Oryctolagus cuniculus TPI1 Triosephosphate isomerase

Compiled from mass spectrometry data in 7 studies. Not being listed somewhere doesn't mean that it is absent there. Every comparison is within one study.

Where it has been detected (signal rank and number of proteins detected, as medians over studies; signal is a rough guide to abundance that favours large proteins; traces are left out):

  heart left ventricle: rank 47 of 4300 (1 study)
  liver: rank 55 of 800 (3 studies, 54 to 640)
  seminal plasma: rank 66 of 460 (1 study)
  adipose-derived mesenchymal stem cells: rank 690 of 1800 (1 study)
  liver (Oryctolagus cuniculus with Rabbit haemorrhagic disease virus): rank 720 of 1200 (1 study)

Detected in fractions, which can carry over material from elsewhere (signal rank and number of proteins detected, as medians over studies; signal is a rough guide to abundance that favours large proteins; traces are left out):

  sperm, membranes: rank 20 of 680 (1 study)
  brain, extracellular vesicles: rank 85 of 1600 (1 study)